# MICAL1 Microtubule associated monooxygenase, calponin and LIM domain containing 1, Canis lupus [A0A5F4BTI0]

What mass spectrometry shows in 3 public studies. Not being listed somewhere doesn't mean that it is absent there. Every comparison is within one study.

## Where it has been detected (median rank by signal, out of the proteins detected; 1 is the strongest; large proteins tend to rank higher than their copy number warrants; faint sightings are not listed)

  mammary tumor [#1200 of 2000 (1 study)]
  endothelial colony-forming cells [#2800 of 7200 (1 study)]

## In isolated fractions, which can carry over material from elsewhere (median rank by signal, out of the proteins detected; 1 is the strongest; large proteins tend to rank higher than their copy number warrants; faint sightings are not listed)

  jejunum, mucus [#810 of 3500 (1 study)]
  duodenum, mucus [#990 of 3300 (1 study)]